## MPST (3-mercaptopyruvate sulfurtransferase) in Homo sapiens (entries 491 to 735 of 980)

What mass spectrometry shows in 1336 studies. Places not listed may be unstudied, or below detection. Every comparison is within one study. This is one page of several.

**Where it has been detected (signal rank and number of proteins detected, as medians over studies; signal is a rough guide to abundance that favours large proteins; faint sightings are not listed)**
* K562 cells	#1900 of 6000 (22 studies, middle half 1500 to 2300)
* NCI-H660 cells	#2400 of 9500 (1 study)
* THP-1 macrophages	#1700 of 4900 (7 studies, 240 to 3600)
* HEK293A cells	#1600 of 4400 (1 study)
* pancreatic β-like cell spheroids	#1200 of 2400 (1 study)
* MKL-1 cells (Homo sapiens with Merkel cell polyomavirus)	#1500 of 3900 (1 study)
* Purkinje cells	#1400 of 3400 (1 study)
* pancreatic tumor epithelium	#1400 of 3200 (1 study)
* pancreatic islets	#1700 of 4700 (3 studies, 730 to 2200)
* pancreatic stellate cells	#1300 of 2800 (2 studies, 750 to 1800)
* CaOV3 cells	#1700 of 5000 (1 study)
* kidney tubular epithelial cells	#2400 of 9200 (1 study)
* Tig120 fibroblasts	#1400 of 3500 (1 study)
* MRC-5 cells	#1900 of 5900 (1 study)
* MCF-7 cells	#1700 of 4600 (30 studies, middle half 1500 to 2100)
* coronary artery smooth muscle cells	#1500 of 3600 (2 studies)
* cerebellum	#1500 of 3700 (5 studies, 860 to 2100)
* testis	#1900 of 5700 (1 study)
* MM.1S cells	#1900 of 5600 (8 studies, middle half 1700 to 2100)
* Hs 766T cells	#1300 of 2700 (1 study)
* seminal vesicle	#1100 of 1800 (1 study)
* N/TERT keratinocytes	#1700 of 4700 (1 study)
* KCNR cells	#2300 of 8700 (1 study)
* RPTEC/TERT1 cells	#1400 of 3300 (2 studies, 1400 to 1500)
* right atrial appendage	#1600 of 3900 (1 study)
* hepatic stellate cells	#2000 of 6400 (1 study)
* iPSC-derived midbrain progenitor cells	#2000 of 6700 (1 study)
* bronchial epithelial cells	#1700 of 4600 (2 studies, 1200 to 2100)
* glioma stem cells	#2300 of 8500 (2 studies, 1100 to 3500)
* MIA PaCa-2 cells	#2000 of 6100 (8 studies, middle half 1800 to 2300)
* SNU-387 cells	#2000 of 6300 (2 studies, 1500 to 2500)
* hTERT-BJ-5ta fibroblasts	#1200 of 2300 (1 study)
* U937 cells	#1800 of 5400 (6 studies, 1500 to 2400)
* glioblastoma tumor	#1400 of 3100 (1 study)
* WaGa cells (Homo sapiens with Merkel cell polyomavirus)	#1600 of 4200 (1 study)
* placental villi	#1400 of 3200 (1 study)
* NCH82 cells	#1300 of 2600 (1 study)
* T-REx-293 cells	#2100 of 7100 (2 studies, 1900 to 2400)
* monocytes	#1400 of 2900 (4 studies, 970 to 1500)
* EOL-1 cells	#1900 of 5900 (1 study)
* skin	#1500 of 3400 (9 studies, middle half 1200 to 1700)
* dermis	#1300 of 2500 (2 studies, 880 to 1700)
* Ramos cells	#2100 of 6600 (3 studies, 1700 to 2800)
* MRC-5 cells (Homo sapiens with Simian adenovirus Y25 with Severe acute respiratory syndrome coronavirus 2)	#2000 of 5900 (1 study)
* MDA-MB-468 cells	#1900 of 5600 (5 studies, 1100 to 3000)
* RPMI-8226 cells	#2000 of 6200 (2 studies, 1900 to 2100)
* Merkel cell carcinoma xenograft tumor (Homo sapiens with Mus musculus)	#2600 of 11000 (1 study)
* MCF7-TR cells	#1400 of 3100 (1 study)
* urothelial tumor cells	#1600 of 3700 (1 study)
* induced neurons	#2000 of 5900 (5 studies, 1000 to 2600)
* SK-MEL-147 cells	#2300 of 8000 (1 study)
* ovarian clear cell carcinoma cells	#2000 of 6100 (1 study)
* QH cells	#1500 of 3500 (1 study)
* DKFZ-BT66 cells	#2000 of 5700 (1 study)
* gingival crevicular fluid (Homo sapiens with microbial community)	#1300 of 2500 (1 study)
* LS174T cells	#1800 of 4700 (2 studies, 1700 to 1900)
* N/TERT-1 keratinocytes	#2200 of 6900 (1 study)
* OVSAHO cells	#1800 of 5000 (1 study)
* LM3 cells	#1900 of 5300 (1 study)
* proximal tubular epithelial cells	#2100 of 6400 (1 study)
* monocytes (Homo sapiens with Zika virus)	#1400 of 2800 (1 study)
* LNCaP-abl cells	#1100 of 1900 (1 study)
* MDA-MB-231 cells	#1800 of 4600 (32 studies, middle half 1400 to 2200)
* OECM-1 cells	#2200 of 6700 (1 study)
* HFFF-TERT fibroblasts (Homo sapiens with human cytomegalovirus)	#2000 of 5800 (1 study)
* U251 cells	#2100 of 6600 (2 studies, 2000 to 2300)
* HT-1080 cells	#1900 of 5000 (5 studies, 1300 to 2300)
* imBMEP-A cells	#1600 of 3500 (1 study)
* SD-1 cells	#2000 of 5700 (1 study)
* ReN-derived astrocytes	#1300 of 2300 (1 study)
* iPSC-derived macrophages	#1800 of 4500 (4 studies, 1200 to 2300)
* AMO-1 cells	#1700 of 3900 (2 studies)
* JJN-3 cells	#2500 of 8400 (1 study)
* SU.86.86 cells	#2400 of 7900 (1 study)
* OCI-AML5 cells	#2000 of 5900 (1 study)
* MOLT-16 cells	#1500 of 3400 (1 study)
* KM12C cells	#2200 of 6800 (1 study)
* surgical drain fluid	#1100 of 1700 (1 study)
* H460 cells	#1900 of 4800 (2 studies)
* low-grade serous ovarian carcinoma cell lines	#2000 of 5500 (1 study)
* Huh7 cells (Homo sapiens with Poliovirus)	#1100 of 1800 (1 study)
* HaCaT cells	#2200 of 6600 (5 studies, 570 to 2600)
* olfactory bulb	#1500 of 3000 (2 studies, 1400 to 1600)
* carotid artery	#1300 of 2200 (1 study)
* ACHN cells	#1600 of 3400 (1 study)
* sonicate fluid	#1200 of 1900 (2 studies, 600 to 1700)
* KM12 cells	#2000 of 5500 (2 studies, 1300 to 2800)
* left atrial appendage	#1300 of 2200 (1 study)
* MEL202 R625G-DEG cells	#2400 of 7900 (1 study)
* pluripotent stem cells	#2000 of 5600 (1 study)
* GP2d cells	#2100 of 6200 (1 study)
* placental villi (Homo sapiens with Zika virus)	#1500 of 3200 (1 study)
* prostate cancer cells	#2500 of 8400 (2 studies, 1600 to 3400)
* SW1990 cells	#2300 of 7000 (1 study)
* NALM-6 cells	#2500 of 8100 (1 study)
* skeletal muscle myotubes	#1600 of 3400 (2 studies, 1400 to 1800)
* ARPE-19 cells	#2200 of 6600 (2 studies, 1500 to 3000)
* oral squamous cell carcinoma	#1900 of 4600 (1 study)
* H1975 cells	#1500 of 3000 (1 study)
* TEX cells	#2300 of 6800 (1 study)
* BT-549 cells	#2100 of 5900 (4 studies, 1600 to 2800)
* Kasumi-1 cells	#1900 of 4500 (3 studies, 1400 to 1900)
* spleen	#1600 of 3200 (1 study)
* low-density neutrophils	#1600 of 3200 (1 study)
* placenta	#1400 of 2500 (1 study)
* HK-2 cells (Homo sapiens with Severe acute respiratory syndrome coronavirus 2)	#1800 of 4300 (1 study)
* MM6 cells	#2100 of 5900 (1 study)
* 786-O cells	#1300 of 2200 (1 study)
* lung alveoli	#1100 of 1700 (1 study)
* gingival fibroblasts (Homo sapiens with Human alphaherpesvirus 1)	#2000 of 5200 (1 study)
* H441 cells	#2500 of 7700 (2 studies, 2300 to 2700)
* myospheres	#1400 of 2500 (1 study)
* muscle-tendon tissue	#1500 of 3000 (1 study)
* SCC13 cells	#1900 of 4400 (1 study)
* trigeminal ganglion	#1400 of 2300 (1 study)
* SIG-M5 cells	#2200 of 5800 (1 study)
* Ishikawa cells	#2100 of 5400 (2 studies, 1500 to 2700)
* SW480 cells	#2300 of 6700 (8 studies, middle half 1900 to 2800)
* femoral artery	#1700 of 3600 (1 study)
* OV81.2 cells	#2400 of 7200 (1 study)
* Hs 578T cells	#2200 of 5600 (2 studies, 2100 to 2200)
* VCaP cells	#2300 of 6300 (2 studies, 2100 to 2400)
* OKF6/TERT1 cells	#1900 of 4100 (1 study)
* ES-2 cells	#2000 of 4800 (1 study)
* WM239A cells	#2500 of 7200 (1 study)
* HMEC-1 cells	#1700 of 3300 (1 study)
* dermal fibroblasts	#2000 of 4500 (6 studies, 750 to 2400)
* SKOV3-IP1 cells	#2300 of 6300 (1 study)
* iris	#1500 of 2800 (1 study)
* IMR-32 cells	#1700 of 3200 (1 study)
* Mono-Mac-6 cells	#2300 of 6000 (1 study)
* differentiated neurons	#1700 of 3200 (1 study)
* NCI-H1568 cells	#2500 of 7200 (1 study)
* occipital cortex	#1800 of 3800 (1 study)
* myotubes	#2000 of 4800 (1 study)
* RPE1 cells	#1800 of 3800 (4 studies, 1100 to 2100)
* osteoblasts	#2500 of 7100 (1 study)
* HFFF-TERT fibroblasts (Homo sapiens with Human betaherpesvirus 5)	#2500 of 7000 (2 studies, 1600 to 3300)
* keratinocytes	#1900 of 4100 (6 studies, 1100 to 2500)
* WPMY-1 cells	#1700 of 3100 (1 study)
* KGN cells	#1900 of 4100 (3 studies, 1800 to 1900)
* monocyte-derived macrophages	#2300 of 5700 (7 studies, 1300 to 3000)
* SW48 cells	#1700 of 3400 (1 study)
* UMRC-2 cells	#1500 of 2400 (1 study)
* HaCaT cells (Homo sapiens with Human alphaherpesvirus 1)	#2400 of 6600 (1 study)
* SK-HEP-1 cells	#1800 of 3600 (1 study)
* skin fibroblasts	#2000 of 4500 (6 studies, 1100 to 4000)
* H1299 cells	#2600 of 7300 (3 studies, 2000 to 2700)
* urothelial tumoroids	#1900 of 3800 (1 study)
* foreskin fibroblasts	#2100 of 4900 (2 studies, 1500 to 2700)
* trophectoderm-like cells	#2800 of 8600 (1 study)
* HMC3 cells	#2700 of 8100 (2 studies, 1900 to 3500)
* HPNE cells	#2100 of 4900 (1 study)
* podocytes	#1500 of 2400 (1 study)
* LGG275 astrocytoma cells	#2200 of 5300 (1 study)
* Caki-1 cells	#1600 of 2800 (2 studies, 1400 to 1700)
* cardiac microtissue	#1700 of 3300 (1 study)
* PEER cells	#1800 of 3400 (1 study)
* HCCLM3 cells	#2300 of 5800 (1 study)
* SW480 and SW620 cells	#1900 of 3700 (1 study)
* BJ-5ta cells	#2500 of 6400 (1 study)
* bile duct	#2100 of 4600 (1 study)
* patient-derived glioblastoma cells	#2000 of 4100 (1 study)
* carotid atherosclerotic plaque	#1700 of 3000 (2 studies, 1100 to 2300)
* fibroblasts	#2600 of 7300 (3 studies, 2400 to 4000)
* BT-20 cells	#2400 of 6000 (2 studies, 1800 to 3000)
* THP-1 cells (Homo sapiens with Semliki Forest virus)	#2200 of 4900 (1 study)
* Patu-T cells	#1600 of 2800 (1 study)
* NCI-H292 cells	#1400 of 2000 (1 study)
* HEL cells	#2300 of 5500 (1 study)
* SW1710 cells	#1600 of 2500 (1 study)
* CuFi-5 cells	#1900 of 3700 (1 study)
* CFPAC-1 cells	#1500 of 2300 (1 study)
* A375 cells	#2400 of 6000 (11 studies, middle half 2000 to 3000)
* trophectoderm stem cells	#1700 of 3000 (1 study)
* SK-OV-3 cells	#2000 of 3900 (5 studies, 1000 to 2600)
* UPMD2 cells	#1800 of 3200 (1 study)
* stem cell-derived cerebral organoids	#2400 of 5600 (1 study)
* mammary epithelial and breast cancer cell lines	#2100 of 4300 (1 study)
* KYSE-270 cells	#2900 of 8300 (1 study)
* AC16 cells (Homo sapiens with Severe acute respiratory syndrome coronavirus 2)	#2100 of 4400 (1 study)
* UPMM2 cells	#1700 of 3000 (1 study)
* frontal cortex	#2000 of 3900 (4 studies, 1200 to 2600)
* OV231 cells	#2700 of 7200 (1 study)
* parietal cortex	#1900 of 3700 (1 study)
* dentate gyrus	#2200 of 4900 (1 study)
* HFF-1 cells	#2200 of 4700 (4 studies, 1500 to 2400)
* tonsil	#1900 of 3600 (2 studies, 1300 to 2500)
* ACH-3P cells	#1700 of 2600 (1 study)
* intrahepatic cholangiocarcinoma cell lines	#1700 of 2700 (1 study)
* temporal lobe	#2000 of 3800 (1 study)
* DU145 cells	#2600 of 6200 (2 studies, 2500 to 2700)
* dorsolateral prefrontal cortex	#1700 of 2800 (1 study)
* AGS cells	#2400 of 5300 (3 studies, 1900 to 2400)
* HFFF-TERT fibroblasts (Homo sapiens with Vaccinia virus)	#2700 of 6900 (2 studies, 2600 to 2900)
* Panc-1 cells	#2700 of 6600 (5 studies, 1700 to 3400)
* 143B cells	#2200 of 4500 (1 study)
* THP-1 cells (Homo sapiens with Mycobacterium marinum)	#1800 of 3100 (1 study)
* HFFF-TERT fibroblasts	#2800 of 6900 (2 studies, 2600 to 3000)
* T47D cells	#2300 of 4800 (7 studies, 1500 to 3900)
* SCaBER cells	#2500 of 5400 (1 study)
* midbrain organoids	#2200 of 4400 (2 studies, 1500 to 2900)
* UPMM3 cells	#1900 of 3200 (1 study)
* HFFF2 cells (Homo sapiens with Human betaherpesvirus 5)	#2800 of 6800 (1 study)
* LP-1 cells	#3100 of 8100 (1 study)
* NIH:OVCAR-3 cells	#2400 of 4900 (1 study)
* HBLAK cells	#1700 of 2400 (1 study)
* tumor pericytes	#2600 of 5600 (1 study)
* lymphoblastoid cells	#2100 of 3600 (2 studies, 1200 to 2900)
* LS1034 cells	#3000 of 7900 (1 study)
* craniopharyngioma	#2100 of 3600 (1 study)
* HPAF-II cells	#2100 of 3800 (2 studies, 1700 to 2600)
* 2102Ep cells	#2000 of 3200 (1 study)
* OMM2.5 cells	#2000 of 3400 (1 study)
* EA.hy926 cells	#3100 of 7900 (2 studies, 2400 to 3800)
* colon submucosa/wall	#1900 of 3000 (1 study)
* PNT1A cells	#2600 of 5300 (1 study)
* olfactory mucosa	#2000 of 3300 (1 study)
* C-28/I2 cells	#2200 of 3800 (1 study)
* thymus	#2000 of 3100 (1 study)
* OVCAR-3 cells	#3300 of 8700 (2 studies, 2100 to 4500)
* paraganglioma	#2100 of 3500 (1 study)
* soleus muscle	#2400 of 4700 (2 studies, 1200 to 3600)
* nasal mucosa	#2300 of 4000 (1 study)
* KM12SM cells	#2900 of 6700 (1 study)
* chronic lymphocytic leukemia cells	#2100 of 3400 (2 studies, 2000 to 2300)
* SCC-25 cells	#2100 of 3300 (1 study)
* A-498 cells	#3200 of 7400 (1 study)
* SK-BR-3 cells	#2500 of 4400 (2 studies, 1500 to 3500)
* macrophages	#2200 of 3600 (2 studies, 2200 to 2300)
* U-87 MG cells	#3200 of 7400 (3 studies, 1800 to 4500)
* bone marrow stromal stem cells	#2300 of 3700 (1 study)
* HFF-1 cells (Homo sapiens with Human betaherpesvirus 5)	#2700 of 5100 (1 study)
* H226 cells	#2100 of 3100 (1 study)
* cultured breast cell line	#3200 of 6900 (1 study)
* glioblastoma stem cells	#2300 of 3400 (1 study)
* LNCaP AI cells	#3200 of 6700 (1 study)
* monocyte-derived mature dendritic cells	#2400 of 3900 (1 study)
* aortic smooth muscle cells	#2800 of 5300 (1 study)
* AC16 cells	#3100 of 6500 (2 studies, 3000 to 3300)
* CD4+ T cells	#3500 of 7700 (2 studies, 2300 to 4600)
* THP-1 macrophages (Homo sapiens with Vaccinia virus)	#3500 of 7200 (1 study)
* monocyte-derived mature dendritic cells (Homo sapiens with Human alphaherpesvirus 1)	#2600 of 3900 (1 study)
* premotor cortex	#2500 of 3700 (1 study)
* SNU-C5 cells (Homo sapiens with Escherichia coli)	#4000 of 9100 (1 study)